KCTD14, BTB/POZ domain-containing protein KCTD14 in Homo sapiens [Q9BQ13]

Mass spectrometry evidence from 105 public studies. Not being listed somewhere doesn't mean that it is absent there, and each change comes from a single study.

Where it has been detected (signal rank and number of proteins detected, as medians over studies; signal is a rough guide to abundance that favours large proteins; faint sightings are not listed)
- pancreas | #680 of 3600 (6 studies, 380 to 2700)
- exocrine pancreas | #910 of 5800 (2 studies, 520 to 1300)
- colon organoids | #1500 of 7500 (1 study)
- transplanted colon organoids | #1200 of 4700 (1 study)
- skin tumor | #2100 of 6500 (1 study)
- gastric tumor tissue | #1000 of 1500 (1 study)
- MO3.13 cells | #1100 of 1700 (1 study)
- exocrine pancreas parenchyma | #1400 of 2500 (1 study)
- HUVEC-CS cells | #2200 of 5900 (1 study)
- NCI-H1975 cells | #2600 of 7900 (1 study)
- SNU-387 cells | #2400 of 6300 (2 studies, 1500 to 3200)
- colorectal adenoma | #2200 of 5200 (2 studies, 1600 to 2700)
- U2OS cells | #2700 of 7600 (7 studies, 2200 to 4900)
- nasal mucosa | #1900 of 4000 (1 study)
- pancreatic islets | #2400 of 5800 (2 studies, 2100 to 2700)
- pancreatic stroma | #2500 of 5300 (1 study)
- HMC3 cells | #3100 of 8200 (1 study)
- SW1463 cells | #3300 of 8600 (1 study)
- MDA-MB-468 cells | #3900 of 11000 (1 study)
- choroid plexus organoids | #3000 of 6300 (1 study)
- adrenal gland | #3200 of 6900 (2 studies, 2800 to 3600)
- SW620 cells | #2800 of 5200 (2 studies, 2000 to 3600)
- sperm | #2800 of 5000 (3 studies, 1200 to 3400)
- jejunal enteroids | #3300 of 6700 (1 study)
- MDA-MB-231 cells | #3300 of 6600 (7 studies, 2800 to 5100)
- rectal cancer | #2700 of 4000 (1 study)
- H9 embryonic stem cells | #2900 of 4600 (1 study)
- colorectal tumor | #4600 of 10000 (1 study)
- pluripotent stem cells | #3400 of 5600 (1 study)
- ovarian tumor | #4000 of 7700 (2 studies, 2800 to 5200)
- breast | #4000 of 7300 (1 study)
- PANC-1 cells | #3700 of 6200 (2 studies, 3100 to 4300)
- induced pluripotent stem cells | #4200 of 7900 (8 studies, middle half 3900 to 4600)
- H441 cells | #4100 of 7600 (1 study)
- pancreatic tumor | #4400 of 8200 (2 studies, 4200 to 4500)
- LS174T cells | #3800 of 6000 (1 study)
- LM2 cells | #4200 of 7100 (1 study)
- SUM159PT cells | #4300 of 7200 (1 study)
- HCT116 cells | #4700 of 8500 (4 studies, 3900 to 6900)
- colon goblet cells | #4200 of 6800 (1 study)
- kidney tubulointerstitium | #4200 of 6800 (1 study)
- KYSE-270 cells | #4700 of 8300 (1 study)
- melanoma cells | #4500 of 7400 (1 study)
- embryonic stem cells | #4500 of 7100 (2 studies, 3400 to 5500)
- T24 cells | #4700 of 7700 (2 studies, 4000 to 5400)
- HepG2 cells | #4900 of 8200 (6 studies, 2500 to 6400)
- Huh7 cells | #4600 of 7200 (1 study)
- HT-29 cells | #5100 of 8600 (2 studies, 4300 to 6000)
- HT-1080 cells | #5000 of 8200 (1 study)
- LS180 cells | #6000 of 11000 (1 study)
- liver metastasis | #4900 of 7000 (1 study)
- SNU-C5 cells | #5400 of 8000 (1 study)
- HEK293 cells | #6400 of 11000 (1 study)
- SNU-C5 cells (Homo sapiens with Escherichia coli) | #5900 of 9100 (1 study)

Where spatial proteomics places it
- nucleus | U2OS cells
- nucleus/chromatin | U2OS cells

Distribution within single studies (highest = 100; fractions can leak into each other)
- thyroid cancer cells 100, large intestine cancer cell lines 28, stomach cancer cell lines 23, liver cancer cell lines 17, down to soft tissue cancer cell lines 8
- HCC1569 cells 100, HCC1937 cells 54, BT-549 cells 39, LCC2 cells 36, down to MCF7 cells 32
- HCC38 cells 100, CAL-51 cells 62, HCC1143 cells 36, HCC1419 cells 31, down to MDA-MB-157 cells 24
- MDA-MB-231 cells 100, MDA-MB-468 cells 63, HCC1599 cells 52, HCC1937 cells 51, down to MDA-MB-453 cells 42
- SNU-387 cells 100, PLC/PRF/5 cells 51, HepG2 cells 40, HuH-6 cells 39, down to Hep3B cells 1
- NCI-H1975 cells 100, LPS141 cells 14, BLM cells 8
- PANC-1 cells 100, Panc 10.05 cells 34, HPAC cells 25, SW1990 cells 22, down to AsPC-1 cells 6
- SNU-387 cells 100, PLC/PRF/5 cells 52, HepG2 cells 41, Huh-6 cells 39, down to Hep3B cells 1

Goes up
- SARS-CoV-2 infection (24 h) vs mock — human Calu-3 cells — 1.3× (n=3)
- JMJD5 knockout vs wild type — human HepG2 cells — 1.5× (n=3)
- iPSC 201B7 vs parental dermal fibroblasts — human induced pluripotent stem cells 201B7 vs human dermal fibroblasts HDF1388 in culture — quantified only in iPSC (n=3)
- RMC-7977 (168 h) vs DMSO — human PANC-1 pancreatic cancer cells — 1.6× (n=3)
- hypoxia vs normoxia, both at pH 6.4 — human SW1222 colorectal cancer cells — 1.7× (n=3)
- SW620 vs SW480 cells — human SW620 colorectal adenocarcinoma cells vs human SW480 colorectal adenocarcinoma cells — 2.6× (n=3)

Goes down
- adrenocortical tumour vs normal adrenal tissue — adrenal gland tissue from children — 2.1× (n=32)
- triple-negative breast tumor vs matched adjacent non-tumor tissue — surgically resected breast tissue from patients with triple-negative breast cancer — 3.7× (n=9)
- cortical organoids (IDMA medium) vs undifferentiated iPSCs — 10-week cortical organoids differentiated from human induced pluripotent stem cells vs human induced pluripotent stem cells (UCLiOO017-A-1 line) — quantified only in iPSC (n=3)
- embryoid body differentiation vs undifferentiated stem cells — embryoid bodies differentiated from human H9 embryonic stem cells vs human H9 embryonic stem cells — 2.5× (n=3)
- embryoid body differentiation vs undifferentiated stem cells — embryoid bodies differentiated from human HS980 embryonic stem cells vs human HS980 embryonic stem cells — 1.5× (n=3)
- neoplastic parenchyma vs histologically healthy acinar parenchyma — microdissected parenchymal regions of pancreas from pancreatic ductal adenocarcinoma patients — 3.8× (n=9)
- gefitinib-resistant HCC827/GR vs parental HCC827 — human HCC827 lung adenocarcinoma cells — 3.1× (n=3)
- TGFB1 (10 ng/mL, 48 h) vs untreated — human HCCLM3 hepatocellular carcinoma cells — 2.1× (n=3)
- PLD3 knockout vs wild type — human HMC3 microglia cells — 1.7× (n=3)
- PHD2 and GSTP1 double knockout vs control — human HT29 colorectal cancer cells — 1.5× (n=3)
- Ngn2-induced neurons (18 days) vs hiPSCs — human hiPSC-derived Ngn2-induced neurons vs human hiPSCs — 33× (n=2)
- day 1 vs day 0 of neuronal differentiation — H9 human embryonic stem cells differentiating into induced neurons by NGN2 induction — 1.6× (n=2)
- day 2 vs day 0 of neuronal differentiation — H9 human embryonic stem cells differentiating into induced neurons by NGN2 induction — 3.6× (n=2)
- day 4 vs day 0 of neuronal differentiation — H9 human embryonic stem cells differentiating into induced neurons by NGN2 induction — 9.8× (n=2)
- day 6 vs day 0 of neuronal differentiation — H9 human embryonic stem cells differentiating into induced neurons by NGN2 induction — 25× (n=2); this study has 2 more such comparisons
- day 60 vs day 5 of maturation, cTnC D65A mutant — human iPSC-derived cardiomyocytes — quantified only in D65A day 5 (n=3)
- day 17 of differentiation vs day 0 — human induced pluripotent stem cells differentiated into keratinocytes in culture — quantified only in Day 0 (n=5)
- day 3 of neuronal differentiation vs undifferentiated iPSCs — human KOLF2.1J iPSCs differentiated into neurons in culture — 13× (n=5)
- day 7 of neuronal differentiation vs undifferentiated iPSCs — human KOLF2.1J iPSCs differentiated into neurons in culture — quantified only in day 0 (n=5)
- day 10 of neuronal differentiation vs undifferentiated iPSCs — human KOLF2.1J iPSCs differentiated into neurons in culture — quantified only in day 0 (n=5)
- day 14 of neuronal differentiation vs undifferentiated iPSCs — human KOLF2.1J iPSCs differentiated into neurons in culture — quantified only in day 0 (n=5); this study has 2 more such comparisons
- day 4 of differentiation vs day 0 iPSCs — human Ff-I01 iPSCs differentiated into hepatocyte-like cells in 2D culture — 1.8× (n=2)
- day 7 of differentiation vs day 0 iPSCs — human Ff-I01 iPSCs differentiated into hepatocyte-like cells in 2D culture — 4.4× (n=3)
- day 9 of differentiation vs day 0 iPSCs — human Ff-I01 iPSCs differentiated into hepatocyte-like cells in 2D culture — 7.7× (n=3)
- day 11 of differentiation vs day 0 iPSCs — human Ff-I01 iPSCs differentiated into hepatocyte-like cells in 2D culture — 19× (n=3); this study has 3 more such comparisons
- squamous cell carcinoma vs adenocarcinoma — early-stage non-small cell lung cancer tumours — 1.6× (n=32)
- large cell carcinoma vs adenocarcinoma — early-stage non-small cell lung cancer tumours — 1.5× (n=22)
- radioresistant vs parental (radiosensitive) — human MDA-MB-231 triple-negative breast cancer cells — 2× (n=3)
- acinar cell carcinoma vs normal — formalin-fixed paraffin-embedded pancreas tissue from people — 5.7× (n=9)
- pancreatoblastoma vs normal — formalin-fixed paraffin-embedded pancreas tissue from people — 5.8× (n=9)
- 4 days vs 0 min of differentiation — human pluripotent stem cells differentiating into cerebral organoids — 1.7× (n=4)
- 8 days vs 0 min of differentiation — human pluripotent stem cells differentiating into cerebral organoids — 3× (n=4)
- MZ1-resistant vs parental — human SUM159 breast cancer cells — 2.5× (n=4)

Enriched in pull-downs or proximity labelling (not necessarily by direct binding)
- IQGAP3 promoter region 1 DNA pull-down vs control pull-down — biotinylated DNA pull-downs from nuclear extracts of human glioblastoma stem cells — 53× (n=2)
- IQGAP3 promoter region 2 DNA pull-down vs control pull-down — biotinylated DNA pull-downs from nuclear extracts of human glioblastoma stem cells — 92× (n=2)

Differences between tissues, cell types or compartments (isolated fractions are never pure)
- HepG2 cells vs PH5CH hepatocytes — Homo sapiens — 2.5× higher (n=3)
- HLE cells vs PH5CH hepatocytes — Homo sapiens — 7.6× lower (n=3)
- ductal organoids vs exocrine tissue — Homo sapiens — 3.5× lower (n=2)
- islets vs exocrine tissue, non-pregnant — Homo sapiens — 3.4× lower (n=6)

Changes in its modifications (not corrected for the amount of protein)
- S23 phosphorylation (Q9BQ13): 10% serum (10 min) vs untreated — human ML-1 cells — 1.9× lower (n=4)